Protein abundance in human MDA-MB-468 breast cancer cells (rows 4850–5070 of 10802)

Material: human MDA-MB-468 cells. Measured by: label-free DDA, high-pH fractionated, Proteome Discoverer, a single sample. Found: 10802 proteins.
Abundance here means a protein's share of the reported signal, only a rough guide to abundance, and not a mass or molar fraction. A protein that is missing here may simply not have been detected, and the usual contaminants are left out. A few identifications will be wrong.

4850. GFER FAD-linked sulfhydryl oxidase ALR  18 ppm
4851. FADS2 Acyl-CoA 6-desaturase  18 ppm
4852. EHF ETS homologous factor  18 ppm
4853. ASF1B Histone chaperone ASF1B  18 ppm
4854. NOL12 Nucleolar protein 12  18 ppm
4855. RXRB Retinoic acid receptor RXR-beta  18 ppm
4856. SENP5 Sentrin-specific protease 5  18 ppm
4857. DDHD2 Triacylglycerol hydrolase DDHD2  18 ppm
4858. STIM2 Stromal interaction molecule 2  18 ppm
4859. CROT Peroxisomal carnitine O-octanoyltransferase  18 ppm
4860. VPS41 Vacuolar protein sorting-associated protein 41 homolog  18 ppm
4861. MAML1 Mastermind-like protein 1  18 ppm
4862. MIDEAS Mitotic deacetylase-associated SANT domain protein  18 ppm
4863. MTNAP1 Mitochondrial nucleoid-associated protein 1  18 ppm
4864. KDM4A Lysine-specific demethylase 4A  18 ppm
4865. DGCR8 Microprocessor complex subunit DGCR8  18 ppm
4866. COX15 Heme A synthase COX15  18 ppm
4867. NECAP2 Adaptin ear-binding coat-associated protein 2  18 ppm
4868. SNF8 Vacuolar-sorting protein SNF8  18 ppm
4869. TAF5 Transcription initiation factor TFIID subunit 5  18 ppm
4870. MOCS1 Molybdenum cofactor biosynthesis protein 1  18 ppm
4871. ZYG11B Protein zyg-11 homolog B  18 ppm
4872. LRATD2 Protein LRATD2  18 ppm
4873. CWF19L2 CWF19-like protein 2  18 ppm
4874. GLRX Glutaredoxin-1  17 ppm
4875. GSTZ1 Maleylacetoacetate isomerase  17 ppm
4876. NDUFB8 NADH dehydrogenase [ubiquinone] 1 beta subcomplex subunit 8, mitochondrial  17 ppm
4877. ARL8A ADP-ribosylation factor-like protein 8A  17 ppm
4878. TRAM1 Translocating chain-associated membrane protein 1  17 ppm
4879. MRPL23 Large ribosomal subunit protein uL23m  17 ppm
4880. RNF14 E3 ubiquitin-protein ligase RNF14  17 ppm
4881. ATP6AP2 Renin receptor  17 ppm
4882. BRD1 Bromodomain-containing protein 1  17 ppm
4883. PEX16 Peroxisomal membrane protein PEX16  17 ppm
4884. KDM5B Lysine-specific demethylase 5B  17 ppm
4885. KANK1 KN motif and ankyrin repeat domain-containing protein 1  17 ppm
4886. RHBDF2 Inactive rhomboid protein 2  17 ppm
4887. RC3H1 Roquin-1  17 ppm
4888. BRCA1 Breast cancer type 1 susceptibility protein  17 ppm
4889. ZMYND11 Zinc finger MYND domain-containing protein 11  17 ppm
4890. IPO13 Importin-13  17 ppm
4891. MICOS13 MICOS complex subunit MIC13  17 ppm
4892. MYORG Myogenesis-regulating glycosidase  17 ppm
4893. B3GNT3 N-acetyllactosaminide beta-1,3-N-acetylglucosaminyltransferase 3  17 ppm
4894. ALG5 Dolichyl-phosphate beta-glucosyltransferase  17 ppm
4895. FADS1 Acyl-CoA (8-3)-desaturase  17 ppm
4896. OPLAH 5-oxoprolinase  17 ppm
4897. USP1 Ubiquitin carboxyl-terminal hydrolase 1  17 ppm
4898. AKT1 RAC-alpha serine/threonine-protein kinase  17 ppm
4899. PCGF6 Polycomb group RING finger protein 6  17 ppm
4900. HMCN1 Hemicentin-1  17 ppm
4901. MAPK8 Mitogen-activated protein kinase 8  17 ppm
4902. SLC1A6 Excitatory amino acid transporter 4  17 ppm
4903. LYRM2 LYR motif-containing protein 2  17 ppm
4904. SNUPN Snurportin-1  17 ppm
4905. NME7 Nucleoside diphosphate kinase homolog 7  17 ppm
4906. ZC3H7B Zinc finger CCCH domain-containing protein 7B  17 ppm
4907. INTS10 Integrator complex subunit 10  17 ppm
4908. DOCK8 Dedicator of cytokinesis protein 8  17 ppm
4909. TIMM8B Mitochondrial import inner membrane translocase subunit Tim8 B  17 ppm
4910. FIGNL1 Fidgetin-like protein 1  17 ppm
4911. CCDC71L Coiled-coil domain-containing protein 71L  17 ppm
4912. MRFAP1 MORF4 family-associated protein 1  17 ppm
4913. OSBPL5 Oxysterol-binding protein-related protein 5  17 ppm
4914. BAZ2B Bromodomain adjacent to zinc finger domain protein 2B  17 ppm
4915. YTHDF1 YTH domain-containing family protein 1  17 ppm
4916. ATP6V0D1 V-type proton ATPase subunit d 1  17 ppm
4917. MED20 Mediator of RNA polymerase II transcription subunit 20  17 ppm
4918. FAAH Fatty-acid amide hydrolase 1  17 ppm
4919. PHLDB3 Pleckstrin homology-like domain family B member 3  17 ppm
4920. CRACDL CRACD-like protein  17 ppm
4921. C5orf24 UPF0461 protein C5orf24  17 ppm
4922. ATXN1 Ataxin-1  17 ppm
4923. RSL24D1 Probable ribosome biogenesis protein RLP24  17 ppm
4924. SLC35E1 Solute carrier family 35 member E1  17 ppm
4925. USP33 Ubiquitin carboxyl-terminal hydrolase 33  17 ppm
4926. SLC25A25 Mitochondrial adenyl nucleotide antiporter SLC25A25  17 ppm
4927. MED16 Mediator of RNA polymerase II transcription subunit 16  17 ppm
4928. CLYBL Citramalyl-CoA lyase, mitochondrial  17 ppm
4929. CTDSPL2 CTD small phosphatase-like protein 2  17 ppm
4930. SHKBP1 SH3KBP1-binding protein 1  17 ppm
4931. NKTR NK-tumor recognition protein  17 ppm
4932. SPG11 Spatacsin  17 ppm
4933. GBA2 Non-lysosomal glucosylceramidase  17 ppm
4934. TEX30 Testis-expressed protein 30  17 ppm
4935. AP4M1 AP-4 complex subunit mu-1  17 ppm
4936. RSBN1 Lysine-specific demethylase 9  17 ppm
4937. STAP2 Signal-transducing adaptor protein 2  17 ppm
4938. TIMM17B Mitochondrial import inner membrane translocase subunit Tim17-B  17 ppm
4939. DTL Denticleless protein homolog  17 ppm
4940. AGAP1 Arf-GAP with GTPase, ANK repeat and PH domain-containing protein 1  17 ppm
4941. UFM1 Ubiquitin-fold modifier 1  17 ppm
4942. POLR2L DNA-directed RNA polymerases I, II, and III subunit RPABC5  17 ppm
4943. CHRAC1 Chromatin accessibility complex protein 1  17 ppm
4944. CNOT7 CCR4-NOT transcription complex subunit 7  17 ppm
4945. PRKAR1B cAMP-dependent protein kinase type I-beta regulatory subunit  17 ppm
4946. FPGT Fucose-1-phosphate guanylyltransferase  17 ppm
4947. INPP5K Inositol polyphosphate 5-phosphatase K  17 ppm
4948. LENG8 Leukocyte receptor cluster member 8  17 ppm
4949. THEM4 Acyl-coenzyme A thioesterase THEM4  17 ppm
4950. MAGEA3 Melanoma-associated antigen 3  17 ppm
4951. FOCAD Focadhesin  17 ppm
4952. TJAP1 Tight junction-associated protein 1  17 ppm
4953. EMC4 ER membrane protein complex subunit 4  17 ppm
4954. MALT1 Mucosa-associated lymphoid tissue lymphoma translocation protein 1  17 ppm
4955. LRRC8E Volume-regulated anion channel subunit LRRC8E  17 ppm
4956. KIF3B Kinesin-like protein KIF3B  17 ppm
4957. GRPEL2 GrpE protein homolog 2, mitochondrial  17 ppm
4958. ROBO1 Roundabout homolog 1  17 ppm
4959. CDC34 Ubiquitin-conjugating enzyme E2 R1  17 ppm
4960. ARHGAP27 Rho GTPase-activating protein 27  17 ppm
4961. TEAD3 Transcriptional enhancer factor TEF-5  17 ppm
4962. FASTKD1 FAST kinase domain-containing protein 1, mitochondrial  17 ppm
4963. ACADS Short-chain specific acyl-CoA dehydrogenase, mitochondrial  17 ppm
4964. NDRG1 Protein NDRG1  17 ppm
4965. TNIK TRAF2 and NCK-interacting protein kinase  17 ppm
4966. ANO6 Anoctamin-6  17 ppm
4967. CEP135 Centrosomal protein of 135 kDa  17 ppm
4968. NDUFB3 NADH dehydrogenase [ubiquinone] 1 beta subcomplex subunit 3  17 ppm
4969. MRM3 rRNA methyltransferase 3, mitochondrial  17 ppm
4970. BCKDK Branched-chain alpha-ketoacid dehydrogenase kinase  17 ppm
4971. ZNF330 Zinc finger protein 330  17 ppm
4972. QKI KH domain-containing RNA-binding protein QKI  17 ppm
4973. YIPF5 Protein YIPF5  17 ppm
4974. SH3BGRL2 SH3 domain-binding glutamic acid-rich-like protein 2  17 ppm
4975. RALGAPA1 Ral GTPase-activating protein subunit alpha-1  17 ppm
4976. TYMP Thymidine phosphorylase  17 ppm
4977. TBC1D13 TBC1 domain family member 13  17 ppm
4978. TMUB1 Transmembrane and ubiquitin-like domain-containing protein 1  17 ppm
4979. UBTD1 Ubiquitin domain-containing protein 1  17 ppm
4980. CLK3 Dual specificity protein kinase CLK3  17 ppm
4981. RABGAP1L Rab GTPase-activating protein 1-like  17 ppm
4982. ENG Endoglin  16 ppm
4983. RLIG1 RNA ligase 1  16 ppm
4984. NAGA Alpha-N-acetylgalactosaminidase  16 ppm
4985. TOM1L1 TOM1-like protein 1  16 ppm
4986. NECTIN1 Nectin-1  16 ppm
4987. NFATC3 Nuclear factor of activated T-cells, cytoplasmic 3  16 ppm
4988. PSRC1 Proline/serine-rich coiled-coil protein 1  16 ppm
4989. ANKRD44 Serine/threonine-protein phosphatase 6 regulatory ankyrin repeat subunit B  16 ppm
4990. SPAG7 Sperm-associated antigen 7  16 ppm
4991. RBL2 Retinoblastoma-like protein 2  16 ppm
4992. KIAA1143 Uncharacterized protein KIAA1143  16 ppm
4993. OXNAD1 Oxidoreductase NAD-binding domain-containing protein 1  16 ppm
4994. SNX14 Sorting nexin-14  16 ppm
4995. ECSIT Evolutionarily conserved signaling intermediate in Toll pathway, mitochondrial  16 ppm
4996. DGKA Diacylglycerol kinase alpha  16 ppm
4997. TTC7A Tetratricopeptide repeat protein 7A  16 ppm
4998. RAB20 Ras-related protein Rab-20  16 ppm
4999. ZBTB10 Zinc finger and BTB domain-containing protein 10  16 ppm
5000. MIER1 Mesoderm induction early response protein 1  16 ppm
5001. RPAP2 Putative RNA polymerase II subunit B1 CTD phosphatase RPAP2  16 ppm
5002. PUDP Pseudouridine-5'-phosphatase  16 ppm
5003. GLT8D1 Glycosyltransferase 8 domain-containing protein 1  16 ppm
5004. TRPT1 tRNA 2'-phosphotransferase 1  16 ppm
5005. ABHD17B Alpha/beta hydrolase domain-containing protein 17B  16 ppm
5006. OPHN1 Oligophrenin-1  16 ppm
5007. INTS14 Integrator complex subunit 14  16 ppm
5008. UNC119B Protein unc-119 homolog B  16 ppm
5009. SCML2 Sex comb on midleg-like protein 2  16 ppm
5010. IFRD1 Interferon-related developmental regulator 1  16 ppm
5011. GDE1 Glycerophosphodiester phosphodiesterase 1  16 ppm
5012. ATXN3 Ataxin-3  16 ppm
5013. NSRP1 Nuclear speckle splicing regulatory protein 1  16 ppm
5014. CUTC Copper homeostasis protein cutC homolog  16 ppm
5015. C1orf52 UPF0690 protein C1orf52  16 ppm
5016. SPRYD7 SPRY domain-containing protein 7  16 ppm
5017. RPS6KB1 Ribosomal protein S6 kinase beta-1  16 ppm
5018. RPL22L1 Ribosomal protein eL22-like  16 ppm
5019. TSC22D2 TSC22 domain family protein 2  16 ppm
5020. VPS13B Intermembrane lipid transfer protein VPS13B  16 ppm
5021. MEAF6 Chromatin modification-related protein MEAF6  16 ppm
5022. SRCIN1 SRC kinase signaling inhibitor 1  16 ppm
5023. CYB5R2 NADH-cytochrome b5 reductase 2  16 ppm
5024. SNX7 Sorting nexin-7  16 ppm
5025. RNPC3 RNA-binding region-containing protein 3  16 ppm
5026. BECN1 Beclin-1  16 ppm
5027. SLC25A19 Mitochondrial thiamine pyrophosphate carrier  16 ppm
5028. OXR1 Oxidation resistance protein 1  16 ppm
5029. LUC7L Putative RNA-binding protein Luc7-like 1  16 ppm
5030. SP3 Transcription factor Sp3  16 ppm
5031. ADIRF Adipogenesis regulatory factor  16 ppm
5032. LAMTOR5 Ragulator complex protein LAMTOR5  16 ppm
5033. WRN Bifunctional 3'-5' exonuclease/ATP-dependent helicase WRN  16 ppm
5034. MBD1 Methyl-CpG-binding domain protein 1  16 ppm
5035. NAV2 Neuron navigator 2  16 ppm
5036. COX7A2 Cytochrome c oxidase subunit 7A2, mitochondrial  16 ppm
5037. ZNF280C Zinc finger protein 280C  16 ppm
5038. AGO3 Protein argonaute-3  16 ppm
5039. PTPN3 Tyrosine-protein phosphatase non-receptor type 3  16 ppm
5040. STX10 Syntaxin-10  16 ppm
5041. MRPL40 Large ribosomal subunit protein mL40  16 ppm
5042. RASSF5 Ras association domain-containing protein 5  16 ppm
5043. MRPL42 Large ribosomal subunit protein mL42  16 ppm
5044. TADA3 Transcriptional adapter 3  16 ppm
5045. C15orf39 Uncharacterized protein C15orf39  16 ppm
5046. ATAT1 Alpha-tubulin N-acetyltransferase 1  16 ppm
5047. ENPP1 Ectonucleotide pyrophosphatase/phosphodiesterase family member 1  16 ppm
5048. SLC38A2 Sodium-coupled neutral amino acid symporter 2  16 ppm
5049. ESPL1 Separin  16 ppm
5050. MTRES1 Mitochondrial transcription rescue factor 1  16 ppm
5051. P3H2 Prolyl 3-hydroxylase 2  16 ppm
5052. UBR3 E3 ubiquitin-protein ligase UBR3  16 ppm
5053. MAP2K7 Dual specificity mitogen-activated protein kinase kinase 7  16 ppm
5054. CLDN7 Claudin-7  16 ppm
5055. ACBD6 Acyl-CoA-binding domain-containing protein 6  16 ppm
5056. JUNB Transcription factor JunB  16 ppm
5057. MOCS3 Adenylyltransferase and sulfurtransferase MOCS3  16 ppm
5058. PQBP1 Polyglutamine-binding protein 1  16 ppm
5059. MFSD10 Major facilitator superfamily domain-containing protein 10  16 ppm
5060. WDR73 Integrator complex assembly factor WDR73  16 ppm
5061. ZNF830 Zinc finger protein 830  16 ppm
5062. FSAF1 40S small subunit processome assembly factor 1  16 ppm
5063. FLYWCH2 FLYWCH family member 2  16 ppm
5064. PLAUR Urokinase plasminogen activator surface receptor  16 ppm
5065. PIK3AP1 Phosphoinositide 3-kinase adapter protein 1  16 ppm
5066. RGS19 Regulator of G-protein signaling 19  16 ppm
5067. KDM5A Lysine-specific demethylase 5A  16 ppm
5068. RNF123 E3 ubiquitin-protein ligase RNF123  16 ppm
5069. ARHGEF37 Rho guanine nucleotide exchange factor 37  16 ppm
5070. SFXN3 Sideroflexin-3  16 ppm